# B4FUE7, S-adenosylmethionine synthase in Zea mays

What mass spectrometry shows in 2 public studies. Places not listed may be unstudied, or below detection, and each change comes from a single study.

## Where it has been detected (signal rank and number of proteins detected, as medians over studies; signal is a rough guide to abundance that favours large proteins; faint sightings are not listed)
• callus; #440 of 1400 (1 study)
• embryo; #1100 of 1700 (1 study)

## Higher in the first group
• callus induced from immature embryo (one month) vs immature embryo — callus induced in culture from immature zygotic embryos of maize Tuxpeño VS-535 vs immature zygotic embryos of maize Tuxpeño VS-535 — 3.6× (n=3)
• callus induced from mature embryo (one month) vs mature embryo — callus induced in culture from mature zygotic embryos of maize Tuxpeño VS-535 vs mature zygotic embryos of maize Tuxpeño VS-535 — quantified only in Callus from mature (n=3)
• live vs autoclaved Andropogon inoculum, both under drought — roots of greenhouse-grown maize plants inoculated with Andropogon virginicus soil rhizobiota — 2.1× (n=3)